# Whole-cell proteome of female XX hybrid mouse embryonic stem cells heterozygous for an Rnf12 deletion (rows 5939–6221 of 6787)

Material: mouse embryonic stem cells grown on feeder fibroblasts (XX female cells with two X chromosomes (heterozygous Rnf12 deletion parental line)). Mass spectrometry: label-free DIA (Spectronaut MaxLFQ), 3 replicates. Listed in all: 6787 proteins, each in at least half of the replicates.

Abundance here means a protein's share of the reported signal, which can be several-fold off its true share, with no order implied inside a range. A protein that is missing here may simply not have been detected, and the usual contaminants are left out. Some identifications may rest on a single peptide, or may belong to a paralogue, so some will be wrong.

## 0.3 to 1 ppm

| gene name | accession |
| --- | --- |
| 4931428L18Rik | A0A087WNP0 |
| Abraxas1 | Q8BPZ8 |
| Acad10 | Q8K370 |
| Acp5 | Q05117 |
| Adat1 | Q9JHI2 |
| Akap11 | E9Q777 |
| Alg3 | Q8K2A8 |
| Alkbh2 | Q6P6J4 |
| Ambn | O55189 |
| Ap1ar | E9PYF7 |
| Ap1m2 | Q9WVP1 |
| Aptx | Q7TQC5 |
| Arhgef11 | Q68FM7 |
| Arhgef18 | Q6P9R4 |
| Aspm | Q8CJ27 |
| Atf1 | P81269 |
| Atf6 | F6VAN0 |
| Atg12 | Q9CQY1 |
| Atp1a2 | Q6PIE5 |
| Atp1a4 | Q9WV27 |
| Atp1b2 | P14231 |
| Atxn7l2 | B7ZCC3 |
| Aurkaip1 | Q9DCJ7 |
| B3gat3 | P58158 |
| Bad | Q61337 |
| Bbx | Q8VBW5 |
| Bloc1s2 | Q9CWG9 |
| Blvra | Q9CY64 |
| Bmp2k | Q91Z96 |
| Bmp8b | P55105 |
| Btbd9 | Q8C726 |
| C2cd2l | Q80X80 |
| Camk2d | Q6PHZ2 |
| Camkv | Q3UHL1 |
| Cbfa2t2 | O70374 |
| Ccdc77 | Q9CZH8 |
| Ccdc93 | Q7TQK5 |
| Cdan1 | Q8CC12 |
| Cdh13 | Q9WTR5 |
| Cdk10 | Q3UMM4 |
| Cenpa | O35216 |
| Cep152 | A2AUM9 |
| Cep170b | Q80U49 |
| Cep68 | Q8C0D9 |
| Cfap298 | Q8BL95 |
| Chchd5 | Q9CQP3 |
| Chd6 | A3KFM7 |
| Chm | Q9QXG2 |
| Chuk | Q60680 |
| Ckap2l | Q7TS74 |
| Cln5 | Q3UMW8 |
| Cnot4 | Q8BT14 |
| Commd2 | Q8BXC6 |
| Commd7 | Q8BG94 |
| Cop1 | Q9R1A8 |
| Cpd | O89001 |
| Cpe | Q00493 |
| Csad | Q9DBE0 |
| Cuedc2 | Q9CXX9 |
| Cxxc5 | Q91WA4 |
| D17h6s53e | Q9Z1R4 |
| Dapk1 | Q80YE7 |
| Dazl | Q64368 |
| Dcaf5 | Q80T85 |
| Depdc7 | Q91WS7 |
| Dmxl1 | Q6PNC0 |
| Dsn1 | Q9CYC5 |
| Dsp | E9Q557 |
| Ebag9 | Q9D0V7 |
| Efnb1 | P52795 |
| Engase | Q8BX80 |
| Eola1 | Q9D1F3 |
| Etfrf1 | Q91V16 |
| Ezh1 | P70351 |
| Ezhip | B1B0V2 |
| F13a1 | Q8BH61 |
| Fam83d | Q9D7I8 |
| Fam91a1 | Q3UVG3 |
| Fastkd3 | Q8BSN9 |
| Fbxl20 | Q9CZV8 |
| Fbxo11 | Q7TPD1 |
| Fbxo3 | Q9DC63 |
| Fgf15 | O35622 |
| Fhip1b | Q3U2I3 |
| Fhod1 | Q6P9Q4 |
| Filip1l | Q6P6L0 |
| Fkbpl | O35450 |
| Fosl2 | P47930 |
| Fsd1 | Q7TPM6 |
| Fuom | Q8R2K1 |
| Galns | Q571E4 |
| Garre1 | Q8C5X1 |
| Gemin7 | Q9CWY4 |
| Gen1 | Q8BMI4 |
| Ghdc | Q99J23 |
| Gm13698 | A2AK42 |
| Gm4631 | A2ART4 |
| Gne | Q91WG8 |
| Gpatch11 | Q3UFS4 |
| Gramd1b | Q80TI0 |
| Grb10 | Q60760 |
| Gtf2ird1 | Q9JI57 |
| Gzf1 | Q4VBD9 |
| Hip1r | Q9JKY5 |
| Homer3 | Q99JP6 |
| Icoslg | Q9JHJ8 |
| Id1 | P20067 |
| Igf1r | Q60751 |
| Ino80d | Q66JY2 |
| Inpp5b | Q8K337 |
| Itgb1bp1 | O35671 |
| Itgb3bp | Q9CQ82 |
| Itm2c | Q91VK4 |
| Itpka | Q8R071 |
| Khnyn | Q80U38 |
| Kifap3 | P70188 |
| Kirrel1 | Q80W68 |
| Klhdc2 | Q4G5Y1 |
| Klhl11 | Q8CE33 |
| Klrg2 | Q3UM83 |
| Krit1 | Q6S5J6 |
| Kyat1 | Q8BTY1 |
| Ldlrap1 | Q8C142 |
| Lims1 | Q99JW4 |
| Lin9 | Q8C735 |
| Lpar1 | P61793 |
| Lrba | A0A0A6YXL6 |
| Lyn | P25911 |
| Lyrm9 | Q3UN90 |
| Mad2l1bp | Q9DCX1 |
| Mageb16 | Q9CWV4 |
| Marchf7 | Q9WV66 |
| Maskbp3 | F6RUI8 |
| Mbd1 | Q9Z2E2 |
| Mea1 | Q64327 |
| Meak7 | Q8K0P3 |
| Med7 | Q9CZB6 |
| Mier3 | Q3UHF3 |
| Mlst8 | Q9DCJ1 |
| Mospd1 | Q8VEL0 |
| Msra | Q9D6Y7 |
| Mtfmt | Q9D799 |
| Mtm1 | Q9Z2C5 |
| Mtmr1 | Q9Z2C4 |
| Mvk | Q9R008 |
| Myo1d | Q5SYD0 |
| Nabp1 | Q8BGW5 |
| Nadk | P58058 |
| Ncs1 | Q8BNY6 |
| Ndfip1 | Q8R0W6 |
| Nek7 | Q9ES74 |
| Ngly1 | Q9JI78 |
| Nhlrc2 | Q8BZW8 |
| Nsl1 | Q8K305 |
| Nudt12 | Q9DCN1 |
| Nudt14 | Q9D142 |
| Nus1 | Q99LJ8 |
| Obi1 | Q8K2Y0 |
| Osbpl7 | A2A716 |
| Otud5 | Q3U2S4 |
| Otx2 | P80206 |
| Ovca2 | Q9D7E3 |
| Pacs1 | Q8K212 |
| Pan2 | Q8BGF7 |
| Pank1 | Q8K4K6 |
| Papolg | Q6PCL9 |
| Pcsk6 | E9Q4D0 |
| Pdcd2l | Q8C5N5 |
| Pde8b | E9Q4S1 |
| Pias1 | O88907 |
| Pibf1 | E9Q6K3 |
| Pimreg | Q8BFY7 |
| Plaat3 | Q8R3U1 |
| Pms2 | P54279 |
| Pnpla2 | Q8BJ56 |
| Poc1a | Q8JZX3 |
| Porcn | Q9JJJ7 |
| Pou3f1 | P21952 |
| Ppp2r2d | Q925E7 |
| Prkd3 | Q8K1Y2 |
| Prnp | P04925 |
| Prpf40b | Q80W14 |
| Psmb10 | O35955 |
| Q8K039 | Q8K039 |
| Q9CQ90 | Q9CQ90 |
| Rab32 | Q9CZE3 |
| Rab3d | P35276 |
| Rasal2 | D3YUS5 |
| Rb1cc1 | Q9ESK9 |
| Rbck1 | Q9WUB0 |
| Rdh14 | Q9ERI6 |
| Rela | Q04207 |
| Rexo1 | Q7TT28 |
| Rftn1 | Q6A0D4 |
| Rfx7 | F8VPJ6 |
| Rigi | Q6Q899 |
| Rilpl1 | Q9JJC6 |
| Rnf168 | Q80XJ2 |
| Rnf31 | Q924T7 |
| Robo1 | O89026 |
| Ror2 | Q9Z138 |
| Rpap2 | Q8VC34 |
| Scd2 | P13011 |
| Scrn2 | Q8VCA8 |
| Sec22a | Q8BH47 |
| Selenom | Q8VHC3 |
| Sh3bgrl2 | Q8BG73 |
| Sharpin | Q91WA6 |
| Sirt2 | Q8VDQ8 |
| Slc12a9 | Q99MR3 |
| Slc25a38 | Q91XD8 |
| Slc27a1 | Q60714 |
| Slc35b1 | P97858 |
| Slc35b4 | Q8CIA5 |
| Slc39a7 | Q31125 |
| Slc4a2 | P13808 |
| Slf1 | Q8R3P9 |
| Slf2 | Q6P9P0 |
| Smarcd3 | Q6P9Z1 |
| Snap91 | Q61548 |
| Snapc1 | Q8K0S9 |
| Spn | P15702 |
| Stat2 | Q9QXJ2 |
| Sting1 | Q3TBT3 |
| Stk26 | Q99JT2 |
| Stk38l | Q7TSE6 |
| Ston2 | Q8BZ60 |
| Supt20h | Q7TT00 |
| Syce2 | Q505B8 |
| Syngr2 | O55101 |
| Synj2bp | Q9D6K5 |
| Talpid3 | E9PV87 |
| Tapt1 | Q4VBD2 |
| Tbc1d20 | Q9D9I4 |
| Tbx2 | Q60707 |
| Tle5 | P63002 |
| Tmem120a | Q8C1E7 |
| Tmem254 | P0DN89 |
| Tmem39a | Q9CYC3 |
| Tmub2 | Q3V209 |
| Trappc6b | Q9D289 |
| Trip4 | Q9QXN3 |
| Trps1 | Q925H1 |
| Tspan4 | Q9DCK3 |
| Tspan9 | Q8BJU2 |
| Tti1 | Q91V83 |
| Ttll4 | Q80UG8 |
| Ube2b | P63147 |
| Ube2e3 | P52483 |
| Ubr3 | Q5U430 |
| Uck1 | P52623 |
| Usp16 | Q99LG0 |
| Usp22 | Q5DU02 |
| Vangl2 | Q91ZD4 |
| Vcam1 | P29533 |
| Vps37a | Q8CHS8 |
| Vps52 | Q8C754 |
| Wasl | Q91YD9 |
| Wdr20 | Q3UWE6 |
| Wdr35 | Q8BND3 |
| Wdr7 | Q920I9 |
| Wee1 | P47810 |
| Xylt2 | Q9EPL0 |
| Yars | A2A7S7 |
| Ypel5 | P62700 |
| Zbtb17 | Q60821 |
| Zbtb43 | Q9DAI4 |
| Zbtb9 | Q8CDC7 |
| Zdhhc3 | Q8R173 |
| Zfp141 | G3UY09 |
| Zfp36l2 | P23949 |
| Zfp444 | Q3TDV8 |
| Zfp459 | Q8BZ17 |
| Zfp970 | Q08BU3 |
| Zfyve26 | Q5DU37 |
| Zic5 | Q7TQ40 |
| Zmiz2 | Q8CIE2 |
| Znf263 | Q8CF60 |
| Znf423 | Q80TS5 |
| Znf513 | Q6PD29 |
| Znf639 | Q99KZ6 |
| Znf652 | Q5DU09 |
| Zyg11b | Q3UFS0 |